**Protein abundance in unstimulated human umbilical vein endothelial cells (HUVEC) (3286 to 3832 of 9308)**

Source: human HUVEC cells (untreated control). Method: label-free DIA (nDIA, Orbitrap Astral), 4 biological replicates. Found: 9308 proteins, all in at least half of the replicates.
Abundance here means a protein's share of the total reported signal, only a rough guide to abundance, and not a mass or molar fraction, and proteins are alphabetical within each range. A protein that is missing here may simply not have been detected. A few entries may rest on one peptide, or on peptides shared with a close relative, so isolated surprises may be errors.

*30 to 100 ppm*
AASDHPPT [Q9NRN7]
AASS [Q9UDR5]
ABCB10 [Q9NRK6]
ABCB7 [O75027]
ABHD12 [Q8N2K0]
ABRAXAS2 [Q15018]
ACAP2 [Q15057]
ACBD6 [Q9BR61]
ACTR1B [P42025]
ADGRL4 [Q9HBW9]
AFG2B [Q9BVQ7]
AGO2 [Q9UKV8]
AKAP13 [Q12802]
AKAP17A [Q02040]
AKAP8 [O43823]
AKAP9 [Q99996]
ANKFY1 [Q9P2R3]
ANKHD1 [Q8IWZ3]
ANKMY2 [Q8IV38]
ANKRD50 [Q9ULJ7]
APOL2 [Q9BQE5]
APOOL [Q6UXV4]
APPL2 [Q8NEU8]
ARAP1 [Q96P48]
ARAP3 [Q8WWN8]
ARB2A [Q8WUF8]
ARFGAP3 [Q9NP61]
ARFGEF2 [Q9Y6D5]
ARFIP2 [P53365]
ARHGEF10 [O15013]
ARID1A [O14497]
ARL15 [Q9NXU5]
ARL5B [Q96KC2]
ARPIN [Q7Z6K5]
ASCC1 [Q8N9N2]
ASCC2 [Q9H1I8]
ASF1A [Q9Y294]
ASH2L [Q9UBL3]
ASMTL [O95671]
ATG5 [Q9H1Y0]
ATG9A [Q7Z3C6]
ATM [Q13315]
ATP2C1 [P98194]
ATP6AP2 [O75787]
ATP6V0A2 [Q9Y487]
ATP6V1D [Q9Y5K8]
ATXN2 [Q99700]
ATXN3 [P54252]
ATXN7L3B [Q96GX2]
AXL [P30530]
BABAM2 [Q9NXR7]
BCAS2 [O75934]
BCL10 [O95999]
BET1L [Q9NYM9]
BIRC6 [Q9NR09]
BRI3BP [Q8WY22]
C8orf33 [Q9H7E9]
CAND2 [O75155]
CAPN5 [O15484]
CARD19 [Q96LW7]
CARD9 [Q9H257]
CARS2 [Q9HA77]
CAV2 [P51636]
CBFB [Q13951]
CBS [P35520]
CC2D1A [Q6P1N0]
CCNK [O75909]
CCNYL1 [Q8N7R7]
CD55 [P08174]
CDC16 [Q13042]
CDC42EP4 [Q9H3Q1]
CDKN2AIP [Q9NXV6]
CDS2 [O95674]
CERT1 [Q9Y5P4]
CFAP46 [Q8IYW2]
CHD8 [Q9HCK8]
CHID1 [Q9BWS9]
CIAO1 [O76071]
CIP2A [Q8TCG1]
CLCC1 [Q96S66]
CLIC5 [Q9NZA1]
CNRIP1 [Q96F85]
COA6 [Q5JTJ3]
COG1 [Q8WTW3]
COG2 [Q14746]
COG4 [Q9H9E3]
COG5 [Q9UP83]
COG7 [P83436]
COL6A2 [P12110]
COMMD7 [Q86VX2]
COX17 [Q14061]
COX20 [Q5RI15]
CPQ [Q9Y646]
CRBN [Q96SW2]
CREB1 [P16220]
CREBBP [Q92793]
CTDP1 [Q9Y5B0]
CTHRC1 [Q96CG8]
CTR9 [Q6PD62]
CUTC [Q9NTM9]
CUX1 [P39880]
CWC22 [Q9HCG8]
DBT [P11182]
DCAF13 [Q9NV06]
DCAF7 [P61962]
DCAF8 [Q5TAQ9]
DCAKD [Q8WVC6]
DCTN6 [O00399]
DDI2 [Q5TDH0]
DDX10 [Q13206]
DDX49 [Q9Y6V7]
DDX56 [Q9NY93]
DDX60 [Q8IY21]
DGKA [P23743]
DHFR [P00374]
DHRS2 [Q13268]
DHX38 [Q92620]
DHX57 [Q6P158]
DIDO1 [Q9BTC0]
DIMT1 [Q9UNQ2]
DIP2A [Q14689]
DNAAF10 [Q96MX6]
DNAJB6 [O75190]
DOCK4 [Q8N1I0]
DOCK7 [Q96N67]
DPH5 [Q9H2P9]
DPYSL4 [O14531]
DYNC2H1 [Q8NCM8]
EARS2 [Q5JPH6]
EBP [Q15125]
EEFSEC [P57772]
EHBP1L1 [Q8N3D4]
EIF2AK4 [Q9P2K8]
EIPR1 [Q53HC9]
EPHB1 [P54762]
ERG28 [Q9UKR5]
ERGIC2 [Q96RQ1]
ERGIC3 [Q9Y282]
ERLEC1 [Q96DZ1]
EXD2 [Q9NVH0]
EXOSC10 [Q01780]
FAM133B [Q5BKY9]
FAM136A [Q96C01]
FAM162A [Q96A26]
FBXL12 [Q9NXK8]
FBXL18 [Q96ME1]
FBXO22 [Q8NEZ5]
FBXO7 [Q9Y3I1]
FCSK [Q8N0W3]
FLYWCH2 [Q96CP2]
FMNL3 [Q8IVF7]
FNBP1L [Q5T0N5]
FNTA [P49354]
FRYL [O94915]
FYTTD1 [Q96QD9]
GABARAPL2 [P60520]
GAK [O14976]
GLT8D1 [Q68CQ7]
GMEB2 [Q9UKD1]
GOLGA5 [Q8TBA6]
GOLIM4 [O00461]
GOLPH3 [Q9H4A6]
GOLPH3L [Q9H4A5]
GOSR2 [O14653]
GPALPP1 [Q8IXQ4]
GPR107 [Q5VW38]
GPR89A/GPR89B [B7ZAQ6]
GPRC5A [Q8NFJ5]
GPX3 [P22352]
GRIPAP1 [Q4V328]
GRK2 [P25098]
GTF2B [Q00403]
GTF2E1 [P29083]
GTF3C2 [Q8WUA4]
GTF3C4 [Q9UKN8]
GTPBP1 [O00178]
GUSB [P08236]
H2AX [P16104]
H6PD [O95479]
HARS2 [P49590]
HAT1 [O14929]
HCCS [P53701]
HDAC7 [Q8WUI4]
HEATR3 [Q7Z4Q2]
HERC1 [Q15751]
HIF1AN [Q9NWT6]
HSD17B11 [Q8NBQ5]
HSDL1 [Q3SXM5]
HSP90AB4P [Q58FF6]
HSPA6 [P17066]
IAH1 [Q2TAA2]
IGFBP4 [P22692]
IKBKB [O14920]
IL18 [Q14116]
IMPACT [Q9P2X3]
INPPL1 [O15357]
INTS13 [Q9NVM9]
INTS3 [Q68E01]
INTS5 [Q6P9B9]
INTS7 [Q9NVH2]
IRF3 [Q14653]
ISCU [Q9H1K1]
ITSN2 [Q9NZM3]
JAM3 [Q9BX67]
KANK2 [Q63ZY3]
KDM1A [O60341]
KDM2A [Q9Y2K7]
KDM3B [Q7LBC6]
KGD4 [P82909]
KIF13A [Q9H1H9]
KIF18A [Q8NI77]
KIF1B [O60333]
L3HYPDH [Q96EM0]
LAMA5 [O15230]
LAMTOR4 [Q0VGL1]
LDLRAP1 [Q5SW96]
LMAN2L [Q9H0V9]
LMF2 [Q9BU23]
LRRC20 [Q8TCA0]
LRSAM1 [Q6UWE0]
LUM [P51884]
LYSMD2 [Q8IV50]
LZTFL1 [Q9NQ48]
MACROD1 [Q9BQ69]
MAIP1 [Q8WWC4]
MAOB [P27338]
MAP2 [P11137]
MAP2K3 [P46734]
MAP3K20 [Q9NYL2]
MAP7 [Q14244]
MAPKAPK2 [P49137]
MARCHF5 [Q9NX47]
MARK2 [Q7KZI7]
MB21D2 [Q8IYB1]
MBD2 [Q9UBB5]
MCMBP [Q9BTE3]
ME3 [Q16798]
MEAF6 [Q9HAF1]
MEAK7 [Q6P9B6]
MECR [Q9BV79]
MED1 [Q15648]
MED23 [Q9ULK4]
MEPCE [Q7L2J0]
MEST [Q5EB52]
METTL5 [Q9NRN9]
MFAP1 [P55081]
MFN1 [Q8IWA4]
MFN2 [O95140]
MFSD10 [Q14728]
Mgu [P10746]
MICAL1 [Q8TDZ2]
MICALL1 [Q8N3F8]
MIPEP [Q99797]
MLKL [Q8NB16]
MOB4 [Q9Y3A3]
MORC2 [Q9Y6X9]
MPRIP [Q6WCQ1]
MPZL1 [O95297]
MPZL2 [O60487]
MRPL10 [Q7Z7H8]
MRPL28 [Q13084]
MRPL4 [Q9BYD3]
MRPL41 [Q8IXM3]
MRPL44 [Q9H9J2]
MRPL55 [Q7Z7F7]
MRPL57 [Q9BQC6]
MSTO1 [Q9BUK6]
MT-ATP6 [P00846]
MT-ND1 [P03886]
MT-ND3 [P03897]
MTA1 [Q13330]
MTR [Q99707]
MXRA7 [P84157]
MYO1F [O00160]
MYO1G [B0I1T2]
MYO9B [Q13459]
NADK2 [Q4G0N4]
NADSYN1 [Q6IA69]
NAGLU [P54802]
NCAPD2 [Q15021]
NCAPH [Q15003]
NCOA5 [Q9HCD5]
NDC1 [Q9BTX1]
NDE1 [Q9NXR1]
NDST3 [O95803]
NDUFAF7 [Q7L592]
NEDD4 [P46934]
NID1 [P14543]
NIF3L1 [Q9GZT8]
NIFK [Q9BYG3]
NKRF [O15226]
NMD3 [Q96D46]
NME7 [Q9Y5B8]
NOL4L [Q96MY1]
NOL6 [Q9H6R4]
NOL9 [Q5SY16]
NPC1 [O15118]
NR2F2 [P24468]
NT5DC1 [Q5TFE4]
NTPCR [Q9BSD7]
NUB1 [Q9Y5A7]
NUBP1 [P53384]
NUDT10 [Q8NFP7]
NUDT2 [P50583]
OCRL [Q01968]
ODR4 [Q5SWX8]
OPTN [Q96CV9]
OS9 [Q13438]
OSBPL11 [Q9BXB4]
OSBPL8 [Q9BZF1]
PAF1 [Q8N7H5]
PAK1IP1 [Q9NWT1]
PAK4 [O96013]
PALM [O75781]
PANK4 [Q9NVE7]
PARVB [Q9HBI1]
PBXIP1 [Q96AQ6]
PC [P11498]
PCYT1A [P49585]
PDCL3 [Q9H2J4]
PDP1 [Q9P0J1]
PGGT1B [P53609]
PHF2 [O75151]
PIEZO1 [Q92508]
PIP4K2B [P78356]
PITHD1 [Q9GZP4]
PKP2 [Q99959]
PLCH1 [Q4KWH8]
PLEKHA6 [Q9Y2H5]
PLRG1 [O43660]
PNO1 [Q9NRX1]
POGZ [Q7Z3K3]
POLR1A [O95602]
POLR1E [Q9GZS1]
POLR2J2 [Q9GZM3]
POLR3E [Q9NVU0]
POM121C [A8CG34]
POP4 [O95707]
POSTN [Q15063]
PPHLN1 [Q8NEY8]
PPIL3 [Q9H2H8]
PPIP5K2 [O43314]
PPP1R9B [Q96SB3]
PPP2R2D [Q66LE6]
PTGS1 [P23219]
PTP4A2 [Q12974]
PTPN14 [Q15678]
PTPN2 [P17706]
PUDP [Q08623]
PUM3 [Q15397]
PXMP2 [Q9NR77]
PYCR3 [Q53H96]
QPCTL [Q9NXS2]
RAB12 [Q6IQ22]
RAB33B [Q9H082]
RAB3B [P20337]
RAB4A [P20338]
RAB4B [P61018]
RAB9A [P51151]
RABGAP1 [Q9Y3P9]
RABGEF1 [Q9UJ41]
RABIF [P47224]
RABL3 [Q5HYI8]
RAP2B [P61225]
RB1 [P06400]
RBM22 [Q9NW64]
RBM26 [Q5T8P6]
RBM27 [Q9P2N5]
RBM28 [Q9NW13]
RBMS2 [Q15434]
RCOR1 [Q9UKL0]
RDH13 [Q8NBN7]
REPS1 [Q96D71]
RFC3 [P40938]
RFTN1 [Q14699]
RFX1 [P22670]
RIOX1 [Q9H6W3]
RIPOR1 [Q6ZS17]
RNASEH2A [O75792]
RNF2 [Q99496]
RPP30 [P78346]
RPRD1A [Q96P16]
RPS29 [P62273]
RPS6KA4 [O75676]
RPTOR [Q8N122]
RTL8A [Q9BWD3]
RUFY2 [Q8WXA3]
RWDD1 [Q9H446]
RWDD4 [Q6NW29]
RXRB [P28702]
SACS [Q9NZJ4]
SCAF1 [Q9H7N4]
SCAF4 [O95104]
SCRN2 [Q96FV2]
SDC4 [P31431]
SELENON [Q9NZV5]
SERF2 [P84101]
SETD7 [Q8WTS6]
SH3BGRL2 [Q9UJC5]
SHMT1 [P34896]
SHTN1 [A0MZ66]
SIL1 [Q9H173]
SIPA1 [Q96FS4]
SIPA1L3 [O60292]
SLAIN2 [Q9P270]
SLC2A14 [Q8TDB8]
SLC30A1 [Q9Y6M5]
SLC35E3 [Q7Z769]
SLC39A10 [Q9ULF5]
SLC43A3 [Q8NBI5]
SLFN5 [Q08AF3]
SMARCE1 [Q969G3]
SMPD4 [Q9NXE4]
SNRPC [P09234]
SNX18 [Q96RF0]
SNX29 [Q8TEQ0]
SNX7 [Q9UNH6]
SOAT1 [P35610]
SOS1 [Q07889]
SPATS2 [Q86XZ4]
SPATS2L [Q9NUQ6]
SPECC1L [Q69YQ0]
SPIN1 [Q9Y657]
SPPL2A [Q8TCT8]
SRP19 [P09132]
STAG1 [Q8WVM7]
STARD13 [Q9Y3M8]
STARD3NL [O95772]
STAT5A [P42229]
STAU2 [Q9NUL3]
STX4 [Q12846]
STXBP2 [Q15833]
SULT1A1 [P50225]
SULT1B1 [O43704]
SULT1E1 [P49888]
SUPT6H [Q7KZ85]
SUPV3L1 [Q8IYB8]
SVBP [Q8N300]
SZRD1 [Q7Z422]
TAB1 [Q15750]
TANC1 [Q9C0D5]
TAP1 [Q03518]
TAP2 [Q03519]
TATDN1 [Q6P1N9]
TBC1D23 [Q9NUY8]
TBC1D24 [Q9ULP9]
TCP11L1 [Q9NUJ3]
TECTA [O75443]
TERF2IP [Q9NYB0]
THOC1 [Q96FV9]
TMA16 [Q96EY4]
TMEM11 [P17152]
TMEM201 [Q5SNT2]
TMEM87A [Q8NBN3]
TMT1A [Q9H8H3]
TNS1 [Q9HBL0]
TOE1 [Q96GM8]
TOM1 [O60784]
TOR1A [O14656]
TRADD [Q15628]
TRIM33 [Q9UPN9]
TRIP4 [Q15650]
TRMT112 [Q9UI30]
TRNT1 [Q96Q11]
TSPAN3 [O60637]
TTC38 [Q5R3I4]
TTC9C [Q8N5M4]
TUBGCP3 [Q96CW5]
TXN2 [Q99757]
UACA [Q9BZF9]
UBE2A [P49459]
UBE2L6 [O14933]
UBE2Q1 [Q7Z7E8]
UBFD1 [O14562]
UBXN6 [Q9BZV1]
UFSP2 [Q9NUQ7]
UPF2 [Q9HAU5]
UQCRFS1 [P47985]
USP24 [Q9UPU5]
USP25 [Q9UHP3]
UTP14C [Q5TAP6]
UTP3 [Q9NQZ2]
UTP4 [Q969X6]
UXT [Q9UBK9]
VAMP7 [P51809]
VCPIP1 [Q96JH7]
VMA21 [Q3ZAQ7]
VPS13A [Q96RL7]
VPS28 [Q9UK41]
VPS33A [Q96AX1]
VPS33B [Q9H267]
VPS36 [Q86VN1]
VPS37A [Q8NEZ2]
VTI1B [Q9UEU0]
VWF [P04275]
WAC [Q9BTA9]
WASHC2A [Q641Q2]
WDR44 [Q5JSH3]
WDR46 [O15213]
WDR6 [Q9NNW5]
WIZ [O95785]
YIPF3 [Q9GZM5]
YIPF6 [Q96EC8]
YTHDC1 [Q96MU7]
ZC3H13 [Q5T200]
ZCCHC9 [Q8N567]
ZFPL1 [O95159]
ZNF598 [Q86UK7]

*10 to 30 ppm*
ARHGEF16 [Q5VV41]
ATG16L1 [Q676U5]
CFAP298 [P57076]
CLIP2 [Q9UDT6]
EDC3 [Q96F86]
FAM32A [Q9Y421]
FMC1 [Q96HJ9]
GABPA [Q06546]
HK2 [P52789]
LARS2 [Q15031]
LDAH [Q9H6V9]
LIMS3/LIMS4 [P0CW19]
LRWD1 [Q9UFC0]
LSM7 [Q9UK45]
MMTAG2 [Q9BU76]
MT-CO1 [P00395]
NCK2 [O43639]
OSGEPL1 [Q9H4B0]
PSMB9 [P28065]
RAD21 [O60216]
REEP3 [Q6NUK4]
RETREG3 [Q86VR2]
RPP38 [P78345]
RSL24D1 [Q9UHA3]
SCAF11 [Q99590]
SETD3 [Q86TU7]
SLC38A2 [Q96QD8]
SVIP [Q8NHG7]
TBC1D2 [Q9BYX2]
TBCC [Q15814]
TEX264 [Q9Y6I9]
UBAP2 [Q5T6F2]
UNC119B [A6NIH7]
VPS51 [Q9UID3]
WASHC4 [Q2M389]
WDFY3 [Q8IZQ1]
WTAP [Q15007]
XXYLT1 [Q8NBI6]
ZCCHC8 [Q6NZY4]